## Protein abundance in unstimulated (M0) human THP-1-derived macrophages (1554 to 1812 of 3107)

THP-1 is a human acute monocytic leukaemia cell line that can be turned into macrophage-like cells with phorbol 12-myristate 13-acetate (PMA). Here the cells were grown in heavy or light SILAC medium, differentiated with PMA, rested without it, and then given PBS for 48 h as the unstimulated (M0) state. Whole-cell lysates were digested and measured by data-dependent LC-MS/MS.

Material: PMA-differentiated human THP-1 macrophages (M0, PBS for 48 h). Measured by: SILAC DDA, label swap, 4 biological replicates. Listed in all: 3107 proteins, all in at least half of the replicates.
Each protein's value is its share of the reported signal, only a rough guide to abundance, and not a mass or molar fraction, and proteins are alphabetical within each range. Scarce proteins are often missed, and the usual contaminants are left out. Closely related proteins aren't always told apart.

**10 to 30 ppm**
- AAAS, Aladin
- ABI1/ABI2, Abl interactor 1
- ACADS, Short-chain specific acyl-CoA dehydrogenase, mitochondrial
- ACOT7, Cytosolic acyl coenzyme A thioester hydrolase
- ACP3, Prostatic acid phosphatase
- ACTR1B, Beta-centractin
- ACY1, Aminoacylase-1
- ADGRE5/ADGRE2, Adhesion G protein-coupled receptor E5
- ADPRS, ADP-ribosylhydrolase ARH3
- ADRM1, Proteasomal ubiquitin receptor ADRM1
- ALDH18A1, Delta-1-pyrroline-5-carboxylate synthase
- ALG5, Dolichyl-phosphate beta-glucosyltransferase
- ANKRD44, Serine/threonine-protein phosphatase 6 regulatory ankyrin repeat subunit B
- APLP2, Amyloid beta precursor like protein 2
- ARFGAP2, ADP-ribosylation factor GTPase-activating protein 2
- ARHGAP4, Rho GTPase-activating protein 4
- ATG2B, Autophagy-related protein 2 homolog B
- ATP1B1, Sodium/potassium-transporting ATPase subunit beta-1
- ATXN10, Ataxin-10
- AUP1, Lipid droplet-regulating VLDL assembly factor AUP1
- BAG6, Large proline-rich protein BAG6
- BCAT2, Branched-chain-amino-acid aminotransferase, mitochondrial
- BCKDK, Branched-chain alpha-ketoacid dehydrogenase kinase
- BCL2L13, Bcl-2-like protein 13
- BOLA2, BolA-like protein 2
- BST1, ADP-ribosyl cyclase/cyclic ADP-ribose hydrolase 2
- BZW2, eIF5-mimic protein 1
- CARM1, Histone-arginine methyltransferase CARM1
- CENPE, Centromere-associated protein E
- CEPT1, Choline/ethanolaminephosphotransferase 1
- CHD4/CHD5/CHD3, Chromodomain-helicase-DNA-binding protein 4
- CIRBP, Cold-inducible RNA-binding protein
- CKAP5, Cytoskeleton-associated protein 5
- CLCN7, H(+)/Cl(-) exchange transporter 7
- CLN6, Ceroid-lipofuscinosis neuronal protein 6
- CLNS1A, Methylosome subunit pICln
- CLPTM1L, Lipid scramblase CLPTM1L
- COPS3, COP9 signalosome complex subunit 3
- COX20, Cytochrome c oxidase assembly protein COX20, mitochondrial
- CPM, Carboxypeptidase M
- CRELD2, Protein disulfide isomerase CRELD2
- CSNK2B, Casein kinase II subunit beta
- CSTF1, Cleavage stimulation factor subunit 1
- CSTF3, Cleavage stimulation factor subunit 3
- CTBP1/CTBP2, C-terminal-binding protein 1
- CTSA, Lysosomal protective protein
- CUL5, Cullin-5
- CUTA, Protein CutA
- CYBC1, Cytochrome b-245 chaperone 1
- DAB2, Disabled homolog 2
- DAD1, Dolichyl-diphosphooligosaccharide--protein glycosyltransferase subunit DAD1
- DAP3, Small ribosomal subunit protein mS29
- DCK, Deoxycytidine kinase
- DCTD, Deoxycytidylate deaminase
- DDX42, ATP-dependent RNA helicase DDX42
- DDX46, Probable ATP-dependent RNA helicase DDX46
- DGLUCY, D-glutamate cyclase, mitochondrial
- DHCR24, Delta(24)-sterol reductase
- DNAJC10, DnaJ homolog subfamily C member 10
- DNAJC11, DnaJ homolog subfamily C member 11
- DNAJC7, DnaJ homolog subfamily C member 7
- DRG1, Developmentally-regulated GTP-binding protein 1
- DYNLL1/DYNLL2, Dynein light chain 1, cytoplasmic
- EDC4, Enhancer of mRNA-decapping protein 4
- EIF2B1, Translation initiation factor eIF2B subunit alpha
- EIF2B2, Translation initiation factor eIF2B subunit beta
- EIF2B3, Translation initiation factor eIF2B subunit gamma
- EIF3K, Eukaryotic translation initiation factor 3 subunit K
- EML2/EML1, Echinoderm microtubule-associated protein-like 2
- FAM120A/FAM120A2P, Constitutive coactivator of PPAR-gamma-like protein 1
- FAM98B, Protein FAM98B
- FKBP5, Peptidyl-prolyl cis-trans isomerase FKBP5
- FN3KRP, Ketosamine-3-kinase
- GAK, Cyclin-G-associated kinase
- GALNT2/GALNT4, Polypeptide N-acetylgalactosaminyltransferase 2
- GAMT, Guanidinoacetate N-methyltransferase
- GAR1, H/ACA ribonucleoprotein complex subunit 1
- GCDH, Glutaryl-CoA dehydrogenase, mitochondrial
- GGCT, Gamma-glutamylcyclotransferase
- GGH, Gamma-glutamyl hydrolase
- GIT2, ARF GTPase-activating protein GIT2
- GM2A, Ganglioside GM2 activator
- GNL3, Guanine nucleotide-binding protein-like 3
- GOLPH3, Golgi phosphoprotein 3
- GORASP2, Golgi reassembly-stacking protein 2
- GPS1, COP9 signalosome complex subunit 1
- GRN, Progranulin
- GRSF1, G-rich sequence factor 1
- GTPBP1, GTP-binding protein 1
- HACD3, Very-long-chain (3R)-3-hydroxyacyl-CoA dehydratase 3
- HBS1L, HBS1-like protein
- HDAC2, Histone deacetylase 2
- HDGFL2, Hepatoma-derived growth factor-related protein 2
- HDHD5, Haloacid dehalogenase-like hydrolase domain-containing 5
- HEBP1, Heme-binding protein 1
- HEBP2, Heme-binding protein 2
- HIBADH, 3-hydroxyisobutyrate dehydrogenase, mitochondrial
- HK2, Hexokinase-2
- HMOX2, Heme oxygenase 2
- ICAM1, Intercellular adhesion molecule 1
- IL4I1, L-amino-acid oxidase
- ILVBL, 2-hydroxyacyl-CoA lyase 2
- INPPL1, Phosphatidylinositol 3,4,5-trisphosphate 5-phosphatase 2
- IRF5, Interferon regulatory factor 5
- KLC1/KLC2, Kinesin light chain 1
- KLHL38, Kelch-like protein 38
- KPNA6/KPNA5, Importin subunit alpha-7
- LACTB2, Endoribonuclease LACTB2
- LAIR1/LAIR2, Leukocyte-associated immunoglobulin-like receptor 1
- LNPEP, Leucyl-cystinyl aminopeptidase
- LRRC8C/LRRC8E, Volume-regulated anion channel subunit LRRC8C
- MAP2K1, Dual specificity mitogen-activated protein kinase kinase 1
- MAP4K4/MINK1/TNIK, Mitogen-activated protein kinase kinase kinase kinase 4
- MBNL1/MBNL3/MBNL2, Muscleblind-like protein 1
- MCCC1, Methylcrotonoyl-CoA carboxylase subunit alpha, mitochondrial
- MEMO1, Protein MEMO1
- MESD, LRP chaperone MESD
- MFF, Mitochondrial fission factor
- MFSD10, Major facilitator superfamily domain-containing protein 10
- MIA3, Transport and Golgi organization protein 1 homolog
- MMP14, Matrix metalloproteinase-14
- MPC2, Mitochondrial pyruvate carrier 2
- MPI, Mannose-6-phosphate isomerase
- MPST, 3-mercaptopyruvate sulfurtransferase
- MRPL15, Large ribosomal subunit protein uL15m
- MRPL24, Large ribosomal subunit protein uL24m
- MRPL46, Large ribosomal subunit protein mL46
- MTCH1, Mitochondrial carrier homolog 1
- MTX1, Metaxin-1
- MX2, Interferon-induced GTP-binding protein Mx2
- MYG1, MYG1 exonuclease
- NDRG1, Protein NDRG1
- NDUFB10, NADH dehydrogenase [ubiquinone] 1 beta subcomplex subunit 10
- NECAP2, Adaptin ear-binding coat-associated protein 2
- NHP2, H/ACA ribonucleoprotein complex subunit 2
- NIF3L1, NIF3-like protein 1
- NISCH, Nischarin
- NMI, N-myc-interactor
- NPLOC4, Nuclear protein localization protein 4 homolog
- NRBP1, Nuclear receptor-binding protein
- NUDCD1, NudC domain-containing protein 1
- NUP205, Nuclear pore complex protein Nup205
- NUP62, Nuclear pore glycoprotein p62
- NUP85, Nuclear pore complex protein Nup85
- NUP93, Nuclear pore complex protein Nup93
- NXF1, Nuclear RNA export factor 1
- OSBPL8, Oxysterol-binding protein-related protein 8
- PAFAH1B1, Platelet-activating factor acetylhydrolase IB subunit beta
- PAFAH1B3, Platelet-activating factor acetylhydrolase IB subunit alpha1
- PAXX, Protein PAXX
- PBDC1, Protein PBDC1
- PDCD10, Programmed cell death protein 10
- PDS5B, Sister chromatid cohesion protein PDS5 homolog B
- PGPEP1, Pyroglutamyl-peptidase 1
- PGRMC1, Membrane-associated progesterone receptor component 1
- PIGS, GPI-anchor transamidase component PIGS
- PIN1, Peptidyl-prolyl cis-trans isomerase NIMA-interacting 1
- PITHD1, PITH domain-containing protein 1
- PLXNB2, Plexin-B2
- PMM2/PMM1, Phosphomannomutase 2
- PNN, Pinin
- PPFIA4/PPFIA1/PPFIA2/…, Liprin-alpha-4
- PPID, Peptidyl-prolyl cis-trans isomerase D
- PPP2R5D, Serine/threonine-protein phosphatase 2A 56 kDa regulatory subunit delta isoform
- PPP6R1, Serine/threonine-protein phosphatase 6 regulatory subunit 1
- PRAM1, PML-RARA-regulated adapter molecule 1
- PREB, Guanine nucleotide-exchange factor SEC12
- PRPF3, U4/U6 small nuclear ribonucleoprotein Prp3
- PRPF31, U4/U6 small nuclear ribonucleoprotein Prp31
- PRPF4, U4/U6 small nuclear ribonucleoprotein Prp4
- PRPSAP2, Phosphoribosyl pyrophosphate synthase-associated protein 2
- PSIP1/HDGFL3, PC4 and SFRS1-interacting protein
- PTPN12, Tyrosine-protein phosphatase non-receptor type 12
- RAB18, Ras-related protein Rab-18
- RAB3GAP2, Rab3 GTPase-activating protein non-catalytic subunit
- RAB5A, Ras-related protein Rab-5A
- RABGGTA, Geranylgeranyl transferase type-2 subunit alpha
- RABL6, Rab-like protein 6
- RAD50, DNA repair protein RAD50
- RANBP3, Ran-binding protein 3
- RBM25, RNA-binding protein 25
- RHEB, GTP-binding protein Rheb
- RHOT2, Mitochondrial Rho GTPase 2
- RMDN3, Regulator of microtubule dynamics protein 3
- RPA1, Replication protein A 70 kDa DNA-binding subunit
- RPL36AL/RPL36A, Ribosomal protein eL42-like
- RPRD1B, Regulation of nuclear pre-mRNA domain-containing protein 1B
- RRBP1, Ribosome-binding protein 1
- SCLY, Selenocysteine lyase
- SDF2, Stromal cell-derived factor 2
- SEC24A, Protein transport protein Sec24A
- SEH1L, Nucleoporin SEH1
- SELENOF, Selenoprotein F
- SERPINB10, Serpin B10
- SERPINB6, Serpin B6
- SGTA, Small glutamine-rich tetratricopeptide repeat-containing protein alpha
- SH3KBP1, SH3 domain-containing kinase-binding protein 1
- SIAE, Sialate O-acetylesterase
- SIGMAR1, Sigma non-opioid intracellular receptor 1
- SKAP2, Src kinase-associated phosphoprotein 2
- SLC1A5, Neutral amino acid transporter B(0)
- SLC33A1, Acetyl-coenzyme A transporter 1
- SLC67A1, Solute carrier family 67 member A1
- SMPD4, Sphingomyelin phosphodiesterase 4
- SMU1, WD40 repeat-containing protein SMU1
- SNU13, NHP2-like protein 1
- SNX18, Sorting nexin-18
- SNX27/CYTIP, Sorting nexin-27
- SNX9, Sorting nexin-9
- SPR, Sepiapterin reductase
- SRSF11, Serine/arginine-rich splicing factor 11
- SRSF5, Serine/arginine-rich splicing factor 5
- SRSF9, Serine/arginine-rich splicing factor 9
- ST14, Suppressor of tumorigenicity 14 protein
- STK26, Serine/threonine-protein kinase 26
- STOM, Stomatin
- STRN, Striatin
- STX7, Syntaxin-7
- STXBP3, Syntaxin-binding protein 3
- SUMO1/SUMO1P1, Small ubiquitin-related modifier 1
- SUPT6H, Transcription elongation factor SPT6
- TARS2, Threonine--tRNA ligase, mitochondrial
- TBCB, Tubulin-folding cofactor B
- THBD, Thrombomodulin
- THOP1, Thimet oligopeptidase
- THUMPD1, THUMP domain-containing protein 1
- TIMM50, Mitochondrial import inner membrane translocase subunit TIM50
- TIMMDC1, Complex I assembly factor TIMMDC1, mitochondrial
- TM9SF2, Transmembrane 9 superfamily member 2
- TM9SF3, Transmembrane 9 superfamily member 3
- TMEM14C, Transmembrane protein 14C
- TMEM165, Putative divalent cation/proton antiporter TMEM165
- TMEM205, Transmembrane protein 205
- TMSB4X, Thymosin beta-4
- TNFAIP2, Tumor necrosis factor alpha-induced protein 2
- TOR1A, Torsin-1A
- TRAPPC3, Trafficking protein particle complex subunit 3
- TST, Thiosulfate sulfurtransferase
- TTC1, Tetratricopeptide repeat protein 1
- TXNRD2, Thioredoxin reductase 2, mitochondrial
- UBA3, NEDD8-activating enzyme E1 catalytic subunit
- UBE2E1/UBE2E2/UBE2E3, Ubiquitin-conjugating enzyme E2 E1
- UBE2K, Ubiquitin-conjugating enzyme E2 K
- UBLCP1, Ubiquitin-like domain-containing CTD phosphatase 1
- UBTF, Nucleolar transcription factor 1
- UBXN1, UBX domain-containing protein 1
- UFD1, Ubiquitin recognition factor in ER-associated degradation protein 1
- UNC45A, Protein unc-45 homolog A
- UPP1, Uridine phosphorylase 1
- UQCRB, Cytochrome b-c1 complex subunit 7
- USP39, Ubiquitin carboxyl-terminal hydrolase 39
- VAMP7, Vesicle-associated membrane protein 7
- VBP1, Prefoldin subunit 3
- VPS25, Vacuolar protein-sorting-associated protein 25
- WASF2/WASF3, Actin-binding protein WASF2
- WDR12, Ribosome biogenesis protein WDR12
- WDR26, WD repeat-containing protein 26
- WDR77, Methylosome protein WDR77
- XPOT, Exportin-T